**Core histone extract from human U87 glioma cells rescued with wild-type SUCLG1 [1-157 of 315]**

SUCLG1 encodes the alpha subunit shared by the succinyl-CoA synthetases, and together with SUCLG2 it forms the GTP-specific enzyme (GTPSCS), which this study proposes also makes lactyl-CoA in the nucleus to support histone lactylation by p300. Endogenous SUCLG1 was depleted in U87 glioma cells and replaced with a wild-type rescue construct, and the cells were SILAC-labeled. Core histones were then extracted. This is the unenriched input histone preparation, taken before antibody enrichment of modified lysine peptides.

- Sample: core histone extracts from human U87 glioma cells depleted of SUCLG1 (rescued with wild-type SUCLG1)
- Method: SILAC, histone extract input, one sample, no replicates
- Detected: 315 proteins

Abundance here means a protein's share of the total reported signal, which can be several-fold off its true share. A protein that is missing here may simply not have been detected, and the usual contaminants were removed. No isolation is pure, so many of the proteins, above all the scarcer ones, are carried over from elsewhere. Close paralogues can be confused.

{"gene": "H4C1", "protein": "Histone H4", "amount (%)": 12}
{"gene": "H2BC9/H2BC15/H2BC4/…", "protein": "Histone H2B type 1-H", "amount (%)": 9.9}
{"gene": "H2AX", "protein": "Histone H2AX", "amount (%)": 8.7}
{"gene": "H3C15/H3C1/H3-4", "protein": "Histone H3.2", "amount (%)": 7.2}
{"gene": "H1-3", "protein": "Histone H1.3", "amount (%)": 5.9}
{"gene": "H1-5", "protein": "Histone H1.5", "amount (%)": 3.1}
{"gene": "HMGB1/HMGB1P1", "protein": "High mobility group protein B1", "amount (%)": 2}
{"gene": "HNRNPC", "protein": "Heterogeneous nuclear ribonucleoproteins C1/C2", "amount (%)": 1.9}
{"gene": "CALD1", "protein": "Caldesmon", "amount (%)": 1.8}
{"gene": "NPM1", "protein": "Nucleophosmin", "amount (%)": 1.8}
{"gene": "GFAP", "protein": "Glial fibrillary acidic protein", "amount (%)": 1.6}
{"gene": "HMGB2", "protein": "High mobility group protein B2", "amount (%)": 1.5}
{"gene": "H3-7/H3-5", "protein": "Histone H3-7", "amount (%)": 1.2}
{"gene": "ACTB", "protein": "Actin, cytoplasmic 1", "amount (%)": 1.2}
{"gene": "EEF1A1/EEF1A1P5/EEF1A2", "protein": "Elongation factor 1-alpha 1", "amount (%)": 1.1}
{"gene": "RPL7A", "protein": "Large ribosomal subunit protein eL8", "amount (%)": 1.1}
{"gene": "RPL13", "protein": "Large ribosomal subunit protein eL13", "amount (%)": 1}
{"gene": "H1-0", "protein": "Histone H1.0", "amount (%)": 0.78}
{"gene": "RPS19", "protein": "Small ribosomal subunit protein eS19", "amount (%)": 0.76}
{"gene": "AHNAK", "protein": "Neuroblast differentiation-associated protein AHNAK", "amount (%)": 0.72}
{"gene": "RPL23A", "protein": "Large ribosomal subunit protein uL23", "amount (%)": 0.7}
{"gene": "RPL6", "protein": "Large ribosomal subunit protein eL6", "amount (%)": 0.7}
{"gene": "ALYREF", "protein": "THO complex subunit 4", "amount (%)": 0.68}
{"gene": "H2AC18/H2AC20", "protein": "Histone H2A type 2-A", "amount (%)": 0.64}
{"gene": "TPM1", "protein": "Tropomyosin alpha-1 chain", "amount (%)": 0.56}
{"gene": "S100A10", "protein": "Protein S100-A10", "amount (%)": 0.55}
{"gene": "RPL18", "protein": "Large ribosomal subunit protein eL18", "amount (%)": 0.54}
{"gene": "RPL19", "protein": "Large ribosomal subunit protein eL19", "amount (%)": 0.52}
{"gene": "RPL31", "protein": "Large ribosomal subunit protein eL31", "amount (%)": 0.52}
{"gene": "SNRPD2", "protein": "Small nuclear ribonucleoprotein Sm D2", "amount (%)": 0.52}
{"gene": "RPS6", "protein": "Small ribosomal subunit protein eS6", "amount (%)": 0.51}
{"gene": "RPL28", "protein": "Large ribosomal subunit protein eL28", "amount (%)": 0.48}
{"gene": "RPL27", "protein": "Large ribosomal subunit protein eL27", "amount (%)": 0.48}
{"gene": "RPL21", "protein": "Large ribosomal subunit protein eL21", "amount (%)": 0.47}
{"gene": "RPS3", "protein": "Small ribosomal subunit protein uS3", "amount (%)": 0.47}
{"gene": "HMGN2", "protein": "Non-histone chromosomal protein HMG-17", "amount (%)": 0.47}
{"gene": "RPL17", "protein": "Large ribosomal subunit protein uL22", "amount (%)": 0.47}
{"gene": "RPS25", "protein": "Small ribosomal subunit protein eS25", "amount (%)": 0.45}
{"gene": "SERBP1", "protein": "SERPINE1 mRNA-binding protein 1", "amount (%)": 0.44}
{"gene": "RPL27A", "protein": "Large ribosomal subunit protein uL15", "amount (%)": 0.43}
{"gene": "RPS13", "protein": "Small ribosomal subunit protein uS15", "amount (%)": 0.42}
{"gene": "RPL35", "protein": "Large ribosomal subunit protein uL29", "amount (%)": 0.41}
{"gene": "RPL32", "protein": "Large ribosomal subunit protein eL32", "amount (%)": 0.41}
{"gene": "RPS18", "protein": "Small ribosomal subunit protein uS13", "amount (%)": 0.41}
{"gene": "H2AZ2/H2AZ1", "protein": "Histone H2A.V", "amount (%)": 0.4}
{"gene": "RPL26/RPL26L1", "protein": "Large ribosomal subunit protein uL24", "amount (%)": 0.4}
{"gene": "RPS3A", "protein": "Small ribosomal subunit protein eS1", "amount (%)": 0.4}
{"gene": "RPL8", "protein": "Large ribosomal subunit protein uL2", "amount (%)": 0.4}
{"gene": "RPL29", "protein": "Large ribosomal subunit protein eL29", "amount (%)": 0.38}
{"gene": "RPL36", "protein": "Large ribosomal subunit protein eL36", "amount (%)": 0.37}
{"gene": "RPL24", "protein": "Large ribosomal subunit protein eL24", "amount (%)": 0.37}
{"gene": "HP1BP3", "protein": "Heterochromatin protein 1-binding protein 3", "amount (%)": 0.36}
{"gene": "H2BC21/H2BC17/H2BC11/…", "protein": "Histone H2B type 2-E", "amount (%)": 0.35}
{"gene": "SARNP", "protein": "SAP domain-containing ribonucleoprotein", "amount (%)": 0.35}
{"gene": "RPL4", "protein": "Large ribosomal subunit protein uL4", "amount (%)": 0.34}
{"gene": "RPS10", "protein": "Small ribosomal subunit protein eS10", "amount (%)": 0.33}
{"gene": "H2AC21", "protein": "Histone H2A type 2-B", "amount (%)": 0.33}
{"gene": "RPL23", "protein": "Large ribosomal subunit protein uL14", "amount (%)": 0.33}
{"gene": "VIM", "protein": "Vimentin", "amount (%)": 0.32}
{"gene": "RPL38", "protein": "Large ribosomal subunit protein eL38", "amount (%)": 0.31}
{"gene": "RPL7", "protein": "Large ribosomal subunit protein uL30", "amount (%)": 0.3}
{"gene": "PSIP1", "protein": "PC4 and SFRS1-interacting protein", "amount (%)": 0.29}
{"gene": "RPL12", "protein": "Large ribosomal subunit protein uL11", "amount (%)": 0.29}
{"gene": "PPIB", "protein": "Peptidyl-prolyl cis-trans isomerase B", "amount (%)": 0.28}
{"gene": "RPS9", "protein": "Small ribosomal subunit protein uS4", "amount (%)": 0.27}
{"gene": "RPS28", "protein": "Small ribosomal subunit protein eS28", "amount (%)": 0.26}
{"gene": "RPS23", "protein": "Small ribosomal subunit protein uS12", "amount (%)": 0.26}
{"gene": "SFPQ", "protein": "Splicing factor, proline- and glutamine-rich", "amount (%)": 0.26}
{"gene": "RPLP2", "protein": "Large ribosomal subunit protein P2", "amount (%)": 0.25}
{"gene": "RPS11", "protein": "Small ribosomal subunit protein uS17", "amount (%)": 0.25}
{"gene": "RPS20", "protein": "Small ribosomal subunit protein uS10", "amount (%)": 0.25}
{"gene": "SNRPB/SNRPN", "protein": "Small nuclear ribonucleoprotein-associated proteins B and B'", "amount (%)": 0.24}
{"gene": "HMGB3", "protein": "High mobility group protein B3", "amount (%)": 0.24}
{"gene": "RPS24", "protein": "Small ribosomal subunit protein eS24", "amount (%)": 0.24}
{"gene": "RPL3", "protein": "Large ribosomal subunit protein uL3", "amount (%)": 0.24}
{"gene": "MACROH2A1", "protein": "Core histone macro-H2A.1", "amount (%)": 0.24}
{"gene": "RPL14", "protein": "Large ribosomal subunit protein eL14", "amount (%)": 0.23}
{"gene": "NCL", "protein": "Nucleolin", "amount (%)": 0.23}
{"gene": "H1-10", "protein": "Histone H1.10", "amount (%)": 0.22}
{"gene": "RPS16", "protein": "Small ribosomal subunit protein uS9", "amount (%)": 0.22}
{"gene": "HNRNPK", "protein": "Heterogeneous nuclear ribonucleoprotein K", "amount (%)": 0.21}
{"gene": "RPS26/RPS26P11", "protein": "Small ribosomal subunit protein eS26", "amount (%)": 0.21}
{"gene": "RPL30", "protein": "Large ribosomal subunit protein eL30", "amount (%)": 0.21}
{"gene": "EIF5A", "protein": "Eukaryotic translation initiation factor 5A-1", "amount (%)": 0.21}
{"gene": "RPL13A", "protein": "Large ribosomal subunit protein uL13", "amount (%)": 0.2}
{"gene": "RPS21", "protein": "Small ribosomal subunit protein eS21", "amount (%)": 0.2}
{"gene": "RPL34", "protein": "Large ribosomal subunit protein eL34", "amount (%)": 0.19}
{"gene": "EDF1", "protein": "Endothelial differentiation-related factor 1", "amount (%)": 0.19}
{"gene": "SUB1", "protein": "Activated RNA polymerase II transcriptional coactivator p15", "amount (%)": 0.19}
{"gene": "RPS17", "protein": "Small ribosomal subunit protein eS17", "amount (%)": 0.19}
{"gene": "RPL35A", "protein": "Large ribosomal subunit protein eL33", "amount (%)": 0.19}
{"gene": "ERH", "protein": "Enhancer of rudimentary homolog", "amount (%)": 0.17}
{"gene": "GAPDH", "protein": "Glyceraldehyde-3-phosphate dehydrogenase", "amount (%)": 0.17}
{"gene": "PDLIM4", "protein": "PDZ and LIM domain protein 4", "amount (%)": 0.17}
{"gene": "DEK", "protein": "Protein DEK", "amount (%)": 0.17}
{"gene": "SNRPD1", "protein": "Small nuclear ribonucleoprotein Sm D1", "amount (%)": 0.17}
{"gene": "SNRPD3", "protein": "Small nuclear ribonucleoprotein Sm D3", "amount (%)": 0.16}
{"gene": "RPS12", "protein": "Small ribosomal subunit protein eS12", "amount (%)": 0.16}
{"gene": "RPL18A", "protein": "Large ribosomal subunit protein eL20", "amount (%)": 0.16}
{"gene": "NONO", "protein": "Non-POU domain-containing octamer-binding protein", "amount (%)": 0.16}
{"gene": "RPS7", "protein": "Small ribosomal subunit protein eS7", "amount (%)": 0.16}
{"gene": "RPS14", "protein": "Small ribosomal subunit protein uS11", "amount (%)": 0.15}
{"gene": "RPS15", "protein": "Small ribosomal subunit protein uS19", "amount (%)": 0.15}
{"gene": "RPL36A", "protein": "Large ribosomal subunit protein eL42", "amount (%)": 0.15}
{"gene": "RPS2", "protein": "Small ribosomal subunit protein uS5", "amount (%)": 0.15}
{"gene": "ALDOA", "protein": "Fructose-bisphosphate aldolase A", "amount (%)": 0.15}
{"gene": "H3-3A", "protein": "Histone H3.3", "amount (%)": 0.15}
{"gene": "SNRPC", "protein": "U1 small nuclear ribonucleoprotein C", "amount (%)": 0.15}
{"gene": "RALY", "protein": "RNA-binding protein Raly", "amount (%)": 0.14}
{"gene": "SRP14", "protein": "Signal recognition particle 14 kDa protein", "amount (%)": 0.14}
{"gene": "RPS4X", "protein": "Small ribosomal subunit protein eS4, X isoform", "amount (%)": 0.13}
{"gene": "MAP4", "protein": "Microtubule-associated protein 4", "amount (%)": 0.13}
{"gene": "HNRNPD", "protein": "Heterogeneous nuclear ribonucleoprotein D0", "amount (%)": 0.12}
{"gene": "SNRPA", "protein": "U1 small nuclear ribonucleoprotein A", "amount (%)": 0.12}
{"gene": "EWSR1", "protein": "RNA-binding protein EWS", "amount (%)": 0.12}
{"gene": "HMGN1", "protein": "Non-histone chromosomal protein HMG-14", "amount (%)": 0.12}
{"gene": "MKI67", "protein": "Proliferation marker protein Ki-67", "amount (%)": 0.12}
{"gene": "PTBP1", "protein": "Polypyrimidine tract-binding protein 1", "amount (%)": 0.12}
{"gene": "FBL", "protein": "rRNA 2'-O-methyltransferase fibrillarin", "amount (%)": 0.12}
{"gene": "RPL10A", "protein": "Large ribosomal subunit protein uL1", "amount (%)": 0.12}
{"gene": "RTRAF", "protein": "RNA transcription, translation and transport factor protein", "amount (%)": 0.12}
{"gene": "CHTOP", "protein": "Chromatin target of PRMT1 protein", "amount (%)": 0.12}
{"gene": "SF1", "protein": "Splicing factor 1", "amount (%)": 0.12}
{"gene": "TMA7", "protein": "Translation machinery-associated protein 7", "amount (%)": 0.11}
{"gene": "KHSRP", "protein": "Far upstream element-binding protein 2", "amount (%)": 0.11}
{"gene": "SEPTIN7", "protein": "Septin-7", "amount (%)": 0.11}
{"gene": "ANXA2/ANXA2P2", "protein": "Annexin A2", "amount (%)": 0.11}
{"gene": "FAU", "protein": "Ubiquitin-like FUBI-ribosomal protein eS30 fusion protein", "amount (%)": 0.11}
{"gene": "CFL1", "protein": "Cofilin-1", "amount (%)": 0.11}
{"gene": "RPS15A", "protein": "Small ribosomal subunit protein uS8", "amount (%)": 0.1}
{"gene": "LGALS1", "protein": "Galectin-1", "amount (%)": 0.1}
{"gene": "FKBP3", "protein": "Peptidyl-prolyl cis-trans isomerase FKBP3", "amount (%)": 0.1}
{"gene": "COX6B1", "protein": "Cytochrome c oxidase subunit 6B1", "amount (%)": 0.1}
{"gene": "TFAM", "protein": "Transcription factor A, mitochondrial", "amount (%)": 0.1}
{"gene": "HMGA1", "protein": "High mobility group protein HMG-I/HMG-Y", "amount (%)": 0.093}
{"gene": "RPL37A", "protein": "Large ribosomal subunit protein eL43", "amount (%)": 0.09}
{"gene": "RPS27", "protein": "Small ribosomal subunit protein eS27", "amount (%)": 0.089}
{"gene": "FUBP1", "protein": "Far upstream element-binding protein 1", "amount (%)": 0.086}
{"gene": "RPS8", "protein": "Small ribosomal subunit protein eS8", "amount (%)": 0.085}
{"gene": "CRIP2", "protein": "Cysteine-rich protein 2", "amount (%)": 0.082}
{"gene": "COX5B", "protein": "Cytochrome c oxidase subunit 5B, mitochondrial", "amount (%)": 0.08}
{"gene": "SRP9", "protein": "Signal recognition particle 9 kDa protein", "amount (%)": 0.076}
{"gene": "SF3A2", "protein": "Splicing factor 3A subunit 2", "amount (%)": 0.073}
{"gene": "MRTO4", "protein": "mRNA turnover protein 4 homolog", "amount (%)": 0.072}
{"gene": "PRDX3", "protein": "Thioredoxin-dependent peroxide reductase, mitochondrial", "amount (%)": 0.07}
{"gene": "YBX1", "protein": "Y-box-binding protein 1", "amount (%)": 0.068}
{"gene": "EIF2S2", "protein": "Eukaryotic translation initiation factor 2 subunit 2", "amount (%)": 0.067}
{"gene": "MYL12A/MYL12B/MYL9", "protein": "Myosin regulatory light chain 12A", "amount (%)": 0.067}
{"gene": "PDAP1", "protein": "28 kDa heat- and acid-stable phosphoprotein", "amount (%)": 0.066}
{"gene": "ATP5IF1", "protein": "ATPase inhibitor, mitochondrial", "amount (%)": 0.064}
{"gene": "CBX3", "protein": "Chromobox protein homolog 3", "amount (%)": 0.062}
{"gene": "RPS5", "protein": "Small ribosomal subunit protein uS7", "amount (%)": 0.061}
{"gene": "SERPINH1", "protein": "Serpin H1", "amount (%)": 0.059}
{"gene": "SUMO2/SUMO3/SUMO4", "protein": "Small ubiquitin-related modifier 2", "amount (%)": 0.058}
{"gene": "LMNA", "protein": "Prelamin-A/C", "amount (%)": 0.057}
{"gene": "G3BP1", "protein": "Ras GTPase-activating protein-binding protein 1", "amount (%)": 0.056}
{"gene": "HDGFL3", "protein": "Hepatoma-derived growth factor-related protein 3", "amount (%)": 0.054}

Core histones H4, H2B, H2AX and H3 lead the list, followed by linker histones H1.3 and H1.5 and HMGB1, as expected for a histone extraction. Many small basic ribosomal proteins and some cytoskeletal proteins such as caldesmon, tropomyosin and GFAP also carry over, so the preparation is enriched for chromatin but not pure. Values are shares of total protein intensity in the sample, not absolute amounts.